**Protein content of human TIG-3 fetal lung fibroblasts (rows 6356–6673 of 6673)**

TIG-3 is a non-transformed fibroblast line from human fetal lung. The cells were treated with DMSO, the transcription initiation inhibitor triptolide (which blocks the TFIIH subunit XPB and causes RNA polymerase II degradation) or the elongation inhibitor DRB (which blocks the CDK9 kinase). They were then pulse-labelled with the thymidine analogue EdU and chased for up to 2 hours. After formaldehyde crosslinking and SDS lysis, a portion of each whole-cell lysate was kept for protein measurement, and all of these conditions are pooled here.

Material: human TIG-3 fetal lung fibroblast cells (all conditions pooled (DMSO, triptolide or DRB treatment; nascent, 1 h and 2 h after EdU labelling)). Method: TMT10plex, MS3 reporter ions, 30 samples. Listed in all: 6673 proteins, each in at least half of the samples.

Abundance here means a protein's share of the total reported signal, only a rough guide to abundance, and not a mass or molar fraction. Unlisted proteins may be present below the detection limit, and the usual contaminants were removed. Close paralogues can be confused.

- BCL2L13 – Bcl-2-like protein 13 [1.4 ppm, found in 24 of 30]
- DNAH7 – Dynein axonemal heavy chain 7 [1.4 ppm, found in 19 of 30]
- NIF3L1 – NIF3-like protein 1 [1.4 ppm]
- IQCB1 – IQ calmodulin-binding motif-containing protein 1 [1.4 ppm, found in 27 of 30]
- SS18L1 – Calcium-responsive transactivator [1.4 ppm, found in 21 of 30]
- UBE2G1 – Ubiquitin-conjugating enzyme E2 G1 [1.4 ppm, found in 19 of 30]
- TMUB1 – Transmembrane and ubiquitin-like domain-containing protein 1 [1.4 ppm, found in 25 of 30]
- SLC39A6 – Zinc transporter ZIP6 [1.4 ppm, found in 20 of 30]
- IFIT1 – Antiviral innate immune response effector IFIT1 [1.4 ppm, found in 20 of 30]
- CENPI – Centromere protein I [1.4 ppm, found in 17 of 30]
- I6MBV4 – Receptor protein-tyrosine kinase [1.3 ppm, found in 29 of 30]
- HAX1 – HCLS1-associated protein X-1 [1.3 ppm, found in 29 of 30]
- RNF6 – E3 ubiquitin-protein ligase RNF6 [1.3 ppm, found in 23 of 30]
- PSRC1 – Proline/serine-rich coiled-coil protein 1 [1.3 ppm]
- NLRP1 – NACHT, LRR and PYD domains-containing protein 1 [1.3 ppm]
- CDC37L1 – Hsp90 co-chaperone Cdc37-like 1 [1.3 ppm, found in 20 of 30]
- FAM210A – Protein FAM210A [1.3 ppm]
- NIT1 – Deaminated glutathione amidase [1.3 ppm, found in 20 of 30]
- COL5A3 – Collagen alpha-3(V) chain [1.3 ppm, found in 22 of 30]
- NCKAP5L – Nck-associated protein 5-like [1.3 ppm, found in 19 of 30]
- PPP2R3C – Serine/threonine-protein phosphatase 2A regulatory subunit B'' subunit gamma [1.3 ppm, found in 20 of 30]
- KMT2E – Inactive histone-lysine N-methyltransferase 2E [1.3 ppm, found in 20 of 30]
- ABCD1 – ATP-binding cassette sub-family D member 1 [1.3 ppm, found in 19 of 30]
- TRAPPC14 – Trafficking protein particle complex subunit 14 [1.3 ppm, found in 26 of 30]
- SCHIP1/IQCJ-SCHIP1 – Schwannomin-interacting protein 1 [1.3 ppm, found in 20 of 30]
- AURKAIP1 – Small ribosomal subunit protein mS38 [1.3 ppm, found in 28 of 30]
- CLTCL1 – Clathrin heavy chain 2 [1.3 ppm, found in 25 of 30]
- RNF26 – E3 ubiquitin-protein ligase RNF26 [1.3 ppm, found in 19 of 30]
- ALAD – Delta-aminolevulinic acid dehydratase [1.3 ppm, found in 24 of 30]
- MAP3K3 – Mitogen-activated protein kinase kinase kinase 3 [1.3 ppm, found in 29 of 30]
- DPYD – Dihydropyrimidine dehydrogenase [NADP(+)] [1.3 ppm, found in 26 of 30]
- UBE2R2 – Ubiquitin-conjugating enzyme E2 R2 [1.3 ppm]
- TRIM13 – E3 ubiquitin-protein ligase TRIM13 [1.3 ppm, found in 27 of 30]
- DCAF10 – DDB1- and CUL4-associated factor 10 [1.3 ppm, found in 19 of 30]
- FAM193B – Protein FAM193B [1.3 ppm, found in 20 of 30]
- CDYL2 – Chromodomain Y-like protein 2 [1.3 ppm, found in 26 of 30]
- SMYD4 – Protein-lysine N-methyltransferase SMYD4 [1.3 ppm, found in 20 of 30]
- BCOR – BCL-6 corepressor [1.3 ppm, found in 20 of 30]
- SYPL1 – Synaptophysin-like protein 1 [1.3 ppm, found in 20 of 30]
- CLIP4 – CAP-Gly domain-containing linker protein 4 [1.3 ppm, found in 18 of 30]
- RPS6KB2 – Ribosomal protein S6 kinase beta-2 [1.3 ppm, found in 20 of 30]
- ZMAT5 – Zinc finger matrin-type protein 5 [1.3 ppm, found in 26 of 30]
- CLCN5 – H(+)/Cl(-) exchange transporter 5 [1.2 ppm]
- STX17 – Syntaxin-17 [1.2 ppm, found in 15 of 30]
- SORT1 – Sortilin [1.2 ppm, found in 20 of 30]
- ZNF655 – Zinc finger protein 655 [1.2 ppm, found in 20 of 30]
- OTUD3 – OTU domain-containing protein 3 [1.2 ppm, found in 20 of 30]
- JAK2 – Tyrosine-protein kinase JAK2 [1.2 ppm, found in 21 of 30]
- MRFAP1 – MORF4 family-associated protein 1 [1.2 ppm, found in 19 of 30]
- STARD7 – StAR-related lipid transfer protein 7, mitochondrial [1.2 ppm, found in 27 of 30]
- COQ8B – Atypical kinase COQ8B, mitochondrial [1.2 ppm, found in 22 of 30]
- STK35 – Serine/threonine-protein kinase 35 [1.2 ppm, found in 20 of 30]
- ARHGEF6 – Rho guanine nucleotide exchange factor 6 [1.2 ppm, found in 19 of 30]
- ZNF496 – Zinc finger protein 496 [1.2 ppm, found in 26 of 30]
- PDXP – Chronophin [1.2 ppm, found in 20 of 30]
- PTPRM – Receptor-type tyrosine-protein phosphatase mu [1.2 ppm, found in 18 of 30]
- LRRC1 – Leucine-rich repeat-containing protein 1 [1.2 ppm]
- FITM2 – Acyl-coenzyme A diphosphatase FITM2 [1.2 ppm, found in 26 of 30]
- NAV2 – Neuron navigator 2 [1.2 ppm, found in 20 of 30]
- TBCEL – Tubulin-specific chaperone cofactor E-like protein [1.2 ppm, found in 20 of 30]
- CYRIA – CYFIP-related Rac1 interactor A [1.2 ppm, found in 20 of 30]
- TTPAL – Alpha-tocopherol transfer protein-like [1.2 ppm, found in 20 of 30]
- SATB2/SATB1 – DNA-binding protein SATB2 [1.2 ppm, found in 27 of 30]
- ALG12 – Dol-P-Man:Man(7)GlcNAc(2)-PP-Dol alpha-1,6-mannosyltransferase [1.2 ppm, found in 23 of 30]
- TRAF3IP1 – TRAF3-interacting protein 1 [1.2 ppm, found in 28 of 30]
- ATF2 – Cyclic AMP-dependent transcription factor ATF-2 [1.2 ppm, found in 22 of 30]
- ZBTB47 – Zinc finger and BTB domain-containing protein 47 [1.2 ppm, found in 19 of 30]
- ADAM17 – Disintegrin and metalloproteinase domain-containing protein 17 [1.2 ppm, found in 25 of 30]
- POMGNT2 – Protein O-linked-mannose beta-1,4-N-acetylglucosaminyltransferase 2 [1.2 ppm, found in 20 of 30]
- ORAI1 – Calcium release-activated calcium channel protein 1 [1.2 ppm, found in 28 of 30]
- TENT5A – Terminal nucleotidyltransferase 5A [1.2 ppm]
- MTHFSD – Methenyltetrahydrofolate synthase domain-containing protein [1.2 ppm, found in 17 of 30]
- ALKBH2 – DNA oxidative demethylase ALKBH2 [1.2 ppm, found in 27 of 30]
- XIRP2 – Xin actin-binding repeat-containing protein 2 [1.2 ppm, found in 20 of 30]
- PNKD – Probable thioesterase PNKD [1.2 ppm, found in 20 of 30]
- SETD1B – Histone-lysine N-methyltransferase SETD1B [1.2 ppm, found in 24 of 30]
- PHACTR2 – Phosphatase and actin regulator 2 [1.2 ppm, found in 20 of 30]
- ENO2 – Gamma-enolase [1.2 ppm, found in 18 of 30]
- GAS2L3 – GAS2-like protein 3 [1.1 ppm, found in 26 of 30]
- RNF126 – E3 ubiquitin-protein ligase RNF126 [1.1 ppm, found in 20 of 30]
- NDUFS5 – NADH dehydrogenase [ubiquinone] iron-sulfur protein 5 [1.1 ppm, found in 24 of 30]
- GDAP1 – Ganglioside-induced differentiation-associated protein 1 [1.1 ppm, found in 29 of 30]
- NEDD9 – Enhancer of filamentation 1 [1.1 ppm, found in 26 of 30]
- TWNK – Twinkle mtDNA helicase [1.1 ppm, found in 20 of 30]
- MFSD5 – Molybdate-anion transporter [1.1 ppm, found in 20 of 30]
- UQCR10 – Cytochrome b-c1 complex subunit 9 [1.1 ppm, found in 20 of 30]
- MAPK13 – Mitogen-activated protein kinase 13 [1.1 ppm, found in 27 of 30]
- FBXO17 – F-box only protein 17 [1.1 ppm, found in 28 of 30]
- GGT7 – Glutathione hydrolase 7 [1.1 ppm, found in 26 of 30]
- Q7Z4D0 – Glycosyltransferase 8 domain-containing protein 1 [1.1 ppm, found in 29 of 30]
- TMEM104 – Transmembrane protein 104 [1.1 ppm, found in 20 of 30]
- CAMLG – Guided entry of tail-anchored proteins factor CAMLG [1.1 ppm, found in 21 of 30]
- CASP7 – Caspase-7 [1.1 ppm, found in 24 of 30]
- MMGT1 – ER membrane protein complex subunit 5 [1.1 ppm, found in 29 of 30]
- TWIST1 – Twist-related protein 1 [1.1 ppm, found in 25 of 30]
- TST – Thiosulfate sulfurtransferase [1.1 ppm, found in 20 of 30]
- MYBL1 – Myb-related protein A [1.1 ppm, found in 29 of 30]
- LAMTOR4 – Ragulator complex protein LAMTOR4 [1.1 ppm, found in 16 of 30]
- B4GALT4 – Beta-1,4-galactosyltransferase 4 [1.1 ppm, found in 27 of 30]
- PLD1 – Phospholipase D1 [1.1 ppm, found in 24 of 30]
- DVL1P1/DVL1 – Putative segment polarity protein dishevelled homolog DVL1P1 [1.1 ppm, found in 19 of 30]
- ZNRF1 – E3 ubiquitin-protein ligase ZNRF1 [1.1 ppm, found in 24 of 30]
- TTC7A – Tetratricopeptide repeat protein 7A [1.1 ppm, found in 21 of 30]
- ASAP3 – Arf-GAP with SH3 domain, ANK repeat and PH domain-containing protein 3 [1.1 ppm, found in 28 of 30]
- MOB2 – MOB kinase activator 2 [1.1 ppm, found in 16 of 30]
- TGIF1 – Homeobox protein TGIF1 [1.1 ppm, found in 20 of 30]
- AGTPBP1 – Cytosolic carboxypeptidase 1 [1.1 ppm, found in 28 of 30]
- AP5B1 – AP-5 complex subunit beta-1 [1.1 ppm, found in 20 of 30]
- PCYOX1L – Prenylcysteine oxidase 1-like [1.1 ppm, found in 23 of 30]
- GMEB2 – Glucocorticoid modulatory element-binding protein 2 [1.1 ppm, found in 23 of 30]
- AMD1 – S-adenosylmethionine decarboxylase proenzyme [1.1 ppm, found in 20 of 30]
- TTC39C – Tetratricopeptide repeat protein 39C [1.1 ppm, found in 28 of 30]
- NRG1 – Pro-neuregulin-1, membrane-bound isoform [1.1 ppm, found in 20 of 30]
- ANKRD39 – Ankyrin repeat domain-containing protein 39 [1.1 ppm, found in 27 of 30]
- SLX4 – Structure-specific endonuclease subunit SLX4 [1.1 ppm, found in 19 of 30]
- EPPK1 – Epiplakin [1.1 ppm, found in 18 of 30]
- TMEM39B – Transmembrane protein 39B [1 ppm, found in 20 of 30]
- SYT1 – Synaptotagmin-1 [1 ppm, found in 29 of 30]
- WRAP73 – WD repeat-containing protein WRAP73 [1 ppm, found in 23 of 30]
- ZSWIM9 – Uncharacterized protein ZSWIM9 [1 ppm]
- DHRSX – Polyprenol dehydrogenase [1 ppm, found in 20 of 30]
- RASSF3 – Ras association domain-containing protein 3 [1 ppm, found in 20 of 30]
- SEL1L3 – Protein sel-1 homolog 3 [1 ppm, found in 28 of 30]
- KLHL25 – Kelch-like protein 25 [1 ppm, found in 26 of 30]
- SSX2IP – Afadin- and alpha-actinin-binding protein [1 ppm, found in 18 of 30]
- CIAO2A – Cytosolic iron-sulfur assembly component 2A [1 ppm, found in 19 of 30]
- ELN – Elastin [1 ppm, found in 20 of 30]
- ASS1 – Argininosuccinate synthase [1 ppm, found in 20 of 30]
- LAMB3 – Laminin subunit beta-3 [1 ppm, found in 28 of 30]
- ARID3A/ARID3C – AT-rich interactive domain-containing protein 3A [1 ppm, found in 26 of 30]
- AMPD3 – AMP deaminase 3 [1 ppm, found in 25 of 30]
- FBXL19 – F-box/LRR-repeat protein 19 [1 ppm, found in 20 of 30]
- ZNF773/ZNF419 – Zinc finger protein 773 [1 ppm, found in 19 of 30]
- DYM – Dymeclin [0.99 ppm, found in 19 of 30]
- ATP5MG – ATP synthase F(0) complex subunit g, mitochondrial [0.99 ppm, found in 20 of 30]
- CDK16 – Cyclin-dependent kinase 16 [0.99 ppm, found in 20 of 30]
- KIAA1549L – UPF0606 protein KIAA1549L [0.99 ppm, found in 20 of 30]
- KLHDC3 – Kelch domain-containing protein 3 [0.99 ppm, found in 29 of 30]
- ARHGAP39 – Rho GTPase-activating protein 39 [0.98 ppm, found in 20 of 30]
- LAMTOR3 – Ragulator complex protein LAMTOR3 [0.98 ppm, found in 15 of 30]
- PLCL2 – Inactive phospholipase C-like protein 2 [0.98 ppm, found in 20 of 30]
- NDOR1 – NADPH-dependent diflavin oxidoreductase 1 [0.98 ppm, found in 21 of 30]
- RGMB – Repulsive guidance molecule B [0.97 ppm, found in 16 of 30]
- SPRED1 – Sprouty-related, EVH1 domain-containing protein 1 [0.96 ppm, found in 26 of 30]
- SECISBP2 – Selenocysteine insertion sequence-binding protein 2 [0.96 ppm, found in 19 of 30]
- NFYC – Nuclear transcription factor Y subunit gamma [0.96 ppm, found in 20 of 30]
- KAT6B – Histone acetyltransferase KAT6B [0.96 ppm, found in 25 of 30]
- VMA12 – Vacuolar ATPase assembly protein VMA12 [0.96 ppm]
- MYNN – Myoneurin [0.95 ppm, found in 20 of 30]
- AFF3 – AF4/FMR2 family member 3 [0.95 ppm, found in 18 of 30]
- CHCHD2/CHCHD2P9 – Coiled-coil-helix-coiled-coil-helix domain-containing protein 2 [0.95 ppm, found in 20 of 30]
- RHOB – Rho-related GTP-binding protein RhoB [0.95 ppm, found in 19 of 30]
- KCTD2 – BTB/POZ domain-containing protein KCTD2 [0.94 ppm, found in 20 of 30]
- PLEKHG3 – Pleckstrin homology domain-containing family G member 3 [0.94 ppm, found in 17 of 30]
- VKORC1L1 – Vitamin K epoxide reductase complex subunit 1-like protein 1 [0.94 ppm, found in 17 of 30]
- ARRB2 – Beta-arrestin-2 [0.94 ppm, found in 15 of 30]
- IFNGR1 – Interferon gamma receptor 1 [0.94 ppm, found in 16 of 30]
- SOX11 – Transcription factor SOX-11 [0.93 ppm, found in 16 of 30]
- FBXL15 – F-box/LRR-repeat protein 15 [0.93 ppm, found in 19 of 30]
- CUEDC2 – CUE domain-containing protein 2 [0.93 ppm, found in 20 of 30]
- MTARC2 – Mitochondrial amidoxime reducing component 2 [0.93 ppm, found in 20 of 30]
- TAF9 – Transcription initiation factor TFIID subunit 9 [0.93 ppm, found in 20 of 30]
- LMBRD2 – G-protein coupled receptor-associated protein LMBRD2 [0.92 ppm, found in 20 of 30]
- PDGFC – Platelet-derived growth factor C [0.92 ppm, found in 17 of 30]
- CFAP410 – Cilia- and flagella-associated protein 410 [0.92 ppm, found in 18 of 30]
- FYN – Tyrosine-protein kinase Fyn [0.92 ppm, found in 17 of 30]
- PTGR2 – Prostaglandin reductase 2 [0.9 ppm, found in 20 of 30]
- ZDHHC20 – Palmitoyltransferase ZDHHC20 [0.89 ppm, found in 23 of 30]
- SGCB – Beta-sarcoglycan [0.89 ppm, found in 19 of 30]
- PLEKHM1 – Pleckstrin homology domain-containing family M member 1 [0.89 ppm, found in 15 of 30]
- SNAPC4 – snRNA-activating protein complex subunit 4 [0.89 ppm, found in 24 of 30]
- DIXDC1 – Dixin [0.89 ppm, found in 21 of 30]
- MIER2 – Mesoderm induction early response protein 2 [0.89 ppm, found in 27 of 30]
- RCCD1 – RCC1 domain-containing protein 1 [0.89 ppm, found in 24 of 30]
- POLH – DNA polymerase eta [0.89 ppm, found in 25 of 30]
- NFKBIB – NF-kappa-B inhibitor beta [0.89 ppm, found in 19 of 30]
- MBLAC2 – Acyl-coenzyme A thioesterase MBLAC2 [0.89 ppm, found in 19 of 30]
- UVSSA – UV-stimulated scaffold protein A [0.88 ppm, found in 28 of 30]
- MAN2B1 – Lysosomal alpha-mannosidase [0.88 ppm, found in 22 of 30]
- JADE3 – Protein Jade-3 [0.88 ppm, found in 20 of 30]
- PLIN2 – Perilipin-2 [0.88 ppm, found in 26 of 30]
- RFXANK – DNA-binding protein RFXANK [0.88 ppm, found in 25 of 30]
- DISC1 – Disrupted in schizophrenia 1 protein [0.88 ppm, found in 20 of 30]
- AGAP1 – Arf-GAP with GTPase, ANK repeat and PH domain-containing protein 1 [0.87 ppm, found in 27 of 30]
- IFIT3 – Interferon-induced protein with tetratricopeptide repeats 3 [0.86 ppm, found in 18 of 30]
- TNFAIP8L1/TNFAIP8L3 – Tumor necrosis factor alpha-induced protein 8-like protein 1 [0.86 ppm, found in 19 of 30]
- ZFP1 – Zinc finger protein 1 homolog [0.86 ppm, found in 20 of 30]
- PIAS2 – E3 SUMO-protein ligase PIAS2 [0.86 ppm, found in 25 of 30]
- CLN6 – Ceroid-lipofuscinosis neuronal protein 6 [0.85 ppm, found in 19 of 30]
- CENPT – Centromere protein T [0.85 ppm, found in 20 of 30]
- XYLT2 – Xylosyltransferase 2 [0.85 ppm, found in 27 of 30]
- PRMT6 – Protein arginine N-methyltransferase 6 [0.85 ppm, found in 24 of 30]
- UBOX5 – RING finger protein 37 [0.85 ppm, found in 17 of 30]
- ESPL1 – Separin [0.84 ppm, found in 23 of 30]
- HERC3 – Probable E3 ubiquitin-protein ligase HERC3 [0.84 ppm, found in 21 of 30]
- NDUFB8 – NADH dehydrogenase [ubiquinone] 1 beta subcomplex subunit 8, mitochondrial [0.84 ppm, found in 25 of 30]
- PRKCE – Protein kinase C epsilon type [0.84 ppm, found in 20 of 30]
- TRMT61B – tRNA (adenine(58)-N(1))-methyltransferase, mitochondrial [0.83 ppm, found in 19 of 30]
- FAM171A2 – Protein FAM171A2 [0.83 ppm, found in 21 of 30]
- SLC2A10 – Solute carrier family 2, facilitated glucose transporter member 10 [0.83 ppm, found in 22 of 30]
- RIN3 – Ras and Rab interactor 3 [0.83 ppm, found in 29 of 30]
- RECQL5 – ATP-dependent DNA helicase Q5 [0.82 ppm, found in 18 of 30]
- ZMYND19 – Zinc finger MYND domain-containing protein 19 [0.82 ppm, found in 23 of 30]
- ITPKC – Inositol-trisphosphate 3-kinase C [0.82 ppm, found in 20 of 30]
- IRF3 – Interferon regulatory factor 3 [0.82 ppm, found in 20 of 30]
- SLX4IP – Protein SLX4IP [0.82 ppm, found in 19 of 30]
- IFFO2/IFFO1 – Intermediate filament family orphan 2 [0.82 ppm, found in 20 of 30]
- ZNF330 – Zinc finger protein 330 [0.82 ppm, found in 20 of 30]
- GALC – Galactocerebrosidase [0.81 ppm, found in 20 of 30]
- ALDH6A1 – Methylmalonate-semialdehyde/malonate-semialdehyde dehydrogenase [acylating], mitochondrial [0.81 ppm, found in 19 of 30]
- OSBPL7 – Oxysterol-binding protein-related protein 7 [0.8 ppm, found in 29 of 30]
- TRUB2 – Pseudouridylate synthase TRUB2, mitochondrial [0.79 ppm, found in 20 of 30]
- RGS12 – Regulator of G-protein signaling 12 [0.79 ppm, found in 24 of 30]
- BTN2A1/BTN2A2 – Butyrophilin subfamily 2 member A1 [0.78 ppm, found in 29 of 30]
- CHKA – Choline kinase alpha [0.78 ppm, found in 20 of 30]
- HMGCR – 3-hydroxy-3-methylglutaryl-coenzyme A reductase [0.78 ppm, found in 26 of 30]
- A0A384MDZ8 – Alpha-aminoadipic semialdehyde dehydrogenase [0.78 ppm, found in 18 of 30]
- A0A1B0GUF4 [0.78 ppm, found in 19 of 30]
- USP37 – Ubiquitin carboxyl-terminal hydrolase 37 [0.77 ppm, found in 20 of 30]
- SALL2 – Sal-like protein 2 [0.76 ppm, found in 20 of 30]
- UBE2E2 – Ubiquitin-conjugating enzyme E2 E2 [0.76 ppm, found in 20 of 30]
- NARS2 – Asparaginyl-tRNA synthetase [0.76 ppm, found in 18 of 30]
- DIRAS1 – GTP-binding protein Di-Ras1 [0.75 ppm, found in 24 of 30]
- CACHD1 – VWFA and cache domain-containing protein 1 [0.74 ppm, found in 19 of 30]
- MARK4 – MAP/microtubule affinity-regulating kinase 4 [0.73 ppm, found in 18 of 30]
- GDE1 – Glycerophosphodiester phosphodiesterase 1 [0.73 ppm, found in 19 of 30]
- FRS2 – Fibroblast growth factor receptor substrate 2 [0.72 ppm, found in 26 of 30]
- PDPR – Pyruvate dehydrogenase phosphatase regulatory subunit, mitochondrial [0.71 ppm, found in 19 of 30]
- PITPNM2 – Membrane-associated phosphatidylinositol transfer protein 2 [0.71 ppm, found in 17 of 30]
- HECA – Headcase protein homolog [0.7 ppm, found in 20 of 30]
- ESRRA – Steroid hormone receptor ERR1 [0.7 ppm, found in 20 of 30]
- NADK – NAD kinase [0.7 ppm, found in 20 of 30]
- ATPAF1 – ATP synthase mitochondrial F1 complex assembly factor 1 [0.69 ppm, found in 17 of 30]
- B3KND8 – Bromodomain adjacent to zinc finger domain protein 1A [0.69 ppm, found in 27 of 30]
- HACE1 – E3 ubiquitin-protein ligase HACE1 [0.69 ppm, found in 19 of 30]
- PTPRA – Receptor-type tyrosine-protein phosphatase alpha [0.69 ppm, found in 22 of 30]
- PHC1 – Polyhomeotic-like protein 1 [0.68 ppm, found in 20 of 30]
- ORMDL3/ORMDL1/ORMDL2 – ORM1-like protein 3 [0.65 ppm, found in 25 of 30]
- MCM9 – DNA helicase MCM9 [0.65 ppm, found in 20 of 30]
- LCORL – Ligand-dependent nuclear receptor corepressor-like protein [0.65 ppm, found in 20 of 30]
- BAHD1 – Bromo adjacent homology domain-containing 1 protein [0.64 ppm, found in 18 of 30]
- KIAA0930 – Uncharacterized protein KIAA0930 [0.64 ppm, found in 25 of 30]
- DOLPP1 – Dolichyldiphosphatase 1 [0.63 ppm, found in 17 of 30]
- RASSF7 – Ras association domain-containing protein 7 [0.63 ppm, found in 26 of 30]
- SCOC – Short coiled-coil protein [0.62 ppm, found in 17 of 30]
- PLEKHA4 – Pleckstrin homology domain-containing family A member 4 [0.62 ppm, found in 27 of 30]
- SENP2 – Sentrin-specific protease 2 [0.62 ppm, found in 22 of 30]
- TRIM14 – Tripartite motif-containing protein 14 [0.62 ppm, found in 19 of 30]
- DEPDC1 – DEP domain-containing protein 1A [0.62 ppm, found in 22 of 30]
- RAD9A – Cell cycle checkpoint control protein RAD9A [0.61 ppm, found in 25 of 30]
- MARCHF7 – E3 ubiquitin-protein ligase MARCHF7 [0.61 ppm, found in 23 of 30]
- HDHD2 – Haloacid dehalogenase-like hydrolase domain-containing protein 2 [0.61 ppm, found in 18 of 30]
- ANK2 – Ankyrin-2 [0.6 ppm, found in 19 of 30]
- SLC29A1 – Equilibrative nucleoside transporter 1 [0.6 ppm, found in 16 of 30]
- CDC42EP4 – Cdc42 effector protein 4 [0.6 ppm, found in 20 of 30]
- STRADA – STE20-related kinase adapter protein alpha [0.6 ppm, found in 19 of 30]
- CUL9 – Cullin-9 [0.59 ppm, found in 20 of 30]
- NAGLU – Alpha-N-acetylglucosaminidase [0.58 ppm, found in 22 of 30]
- FAM118A – Protein FAM118A [0.58 ppm, found in 17 of 30]
- TMPPE – Transmembrane protein with metallophosphoesterase domain [0.58 ppm, found in 19 of 30]
- RBX1 – E3 ubiquitin-protein ligase RBX1 [0.58 ppm, found in 18 of 30]
- SULF1 – Extracellular sulfatase Sulf-1 [0.58 ppm, found in 22 of 30]
- ATXN7 – Ataxin-7 [0.58 ppm, found in 18 of 30]
- ALKBH3 – Alpha-ketoglutarate-dependent dioxygenase alkB homolog 3 [0.57 ppm, found in 25 of 30]
- ODF2 – Outer dense fiber protein 2 [0.56 ppm, found in 19 of 30]
- PRKD3 – Serine/threonine-protein kinase D3 [0.55 ppm, found in 15 of 30]
- NUDT4B – Diphosphoinositol polyphosphate phosphohydrolase NUDT4B [0.55 ppm, found in 18 of 30]
- PAG1 – Phosphoprotein associated with glycosphingolipid-enriched microdomains 1 [0.55 ppm, found in 18 of 30]
- PLEKHG4B – Pleckstrin homology domain-containing family G member 4B [0.54 ppm, found in 19 of 30]
- GRM4 – Metabotropic glutamate receptor 4 [0.53 ppm, found in 18 of 30]
- MCL1 – Induced myeloid leukemia cell differentiation protein Mcl-1 [0.52 ppm, found in 18 of 30]
- B4DZT3 – cDNA FLJ50934, highly similar to Lamin-B1 [0.51 ppm, found in 19 of 30]
- KIAA0753 – Protein moonraker [0.5 ppm, found in 19 of 30]
- PIP5K1C – Phosphatidylinositol 4-phosphate 5-kinase type-1 gamma [0.49 ppm, found in 18 of 30]
- TMEM192 – Transmembrane protein 192 [0.48 ppm, found in 17 of 30]
- NBPF8 – NBPF family member NBPF8 [0.48 ppm, found in 20 of 30]
- SNX7 – Sorting nexin-7 [0.47 ppm, found in 21 of 30]
- PLEKHA3 – Pleckstrin homology domain-containing family A member 3 [0.47 ppm, found in 19 of 30]
- SBNO2 – Protein strawberry notch homolog 2 [0.47 ppm, found in 19 of 30]
- PCNX3 – Pecanex-like protein 3 [0.46 ppm, found in 24 of 30]
- SPIN4 – Spindlin-4 [0.46 ppm, found in 18 of 30]
- NEIL2 – Endonuclease 8-like 2 [0.46 ppm, found in 19 of 30]
- LSM10 – U7 snRNA-associated Sm-like protein LSm10 [0.46 ppm, found in 19 of 30]
- SLC12A6 – Solute carrier family 12 member 6 [0.44 ppm, found in 16 of 30]
- TTC31 – Tetratricopeptide repeat protein 31 [0.43 ppm, found in 18 of 30]
- EMC9 – ER membrane protein complex subunit 9 [0.42 ppm, found in 20 of 30]
- RNF168 – E3 ubiquitin-protein ligase RNF168 [0.4 ppm, found in 16 of 30]
- L3MBTL1 – Lethal(3)malignant brain tumor-like protein 1 [0.4 ppm, found in 15 of 30]
- LMF1 – Lipase maturation factor 1 [0.4 ppm, found in 19 of 30]
- DKFZp781D1722 – Uncharacterized protein DKFZp781D1722 [0.4 ppm, found in 15 of 30]
- GAS2L1 – GAS2-like protein 1 [0.39 ppm, found in 21 of 30]
- PTPMT1 – Phosphatidylglycerophosphatase and protein-tyrosine phosphatase 1 [0.39 ppm, found in 18 of 30]
- ZNF597 – Zinc finger protein 597 [0.39 ppm, found in 15 of 30]
- MIF – Macrophage migration inhibitory factor [0.38 ppm, found in 15 of 30]
- EURL – Protein EURL homolog [0.38 ppm, found in 15 of 30]
- RNF138 – E3 ubiquitin-protein ligase RNF138 [0.37 ppm, found in 18 of 30]
- B4DFH8 – cDNA FLJ52270, highly similar to Fragile X mental retardation 1 protein [0.36 ppm, found in 15 of 30]
- CALB2 – Calretinin [0.36 ppm, found in 16 of 30]
- DENND6A – Protein DENND6A [0.35 ppm, found in 16 of 30]
- MAP3K2 – Mitogen-activated protein kinase kinase kinase 2 [0.34 ppm, found in 17 of 30]
- MRC1 – Macrophage mannose receptor 1 [0.34 ppm, found in 15 of 30]
- KIAA1328 – Protein hinderin [0.34 ppm, found in 17 of 30]
- LRR1 – Leucine-rich repeat protein 1 [0.34 ppm, found in 16 of 30]
- BLTP3A – Bridge-like lipid transfer protein family member 3A [0.34 ppm, found in 15 of 30]
- ZNF8 – Zinc finger protein 8 [0.32 ppm, found in 17 of 30]
- PKMYT1 – Membrane-associated tyrosine- and threonine-specific cdc2-inhibitory kinase [0.29 ppm, found in 16 of 30]
- SEMA3F – Semaphorin-3F [0.28 ppm, found in 15 of 30]
- PLEKHJ1 – Pleckstrin homology domain-containing family J member 1 [0.28 ppm, found in 18 of 30]
- PACS2 – Phosphofurin acidic cluster sorting protein 2 [0.27 ppm, found in 15 of 30]
- TPGS1 – Tubulin polyglutamylase complex subunit 1 [0.26 ppm, found in 16 of 30]
- ATP5PF – ATP synthase peripheral stalk subunit F6, mitochondrial [0.25 ppm, found in 17 of 30]
- FAM234A – Protein FAM234A [0.23 ppm, found in 16 of 30]
- SHB – SH2 domain-containing adapter protein B [0.23 ppm, found in 18 of 30]
- ASDURF – ASNSD1 upstream open reading frame protein [0.22 ppm, found in 15 of 30]
- FAM171B – Protein FAM171B [0.21 ppm, found in 15 of 30]
- DNAL4 – Dynein axonemal light chain 4 [0.18 ppm, found in 15 of 30]
- DKFZp686D20222 – Uncharacterized protein DKFZp686D20222 [0.16 ppm, found in 15 of 30]
- ABCA1 – Phospholipid-transporting ATPase ABCA1 [0.16 ppm, found in 15 of 30]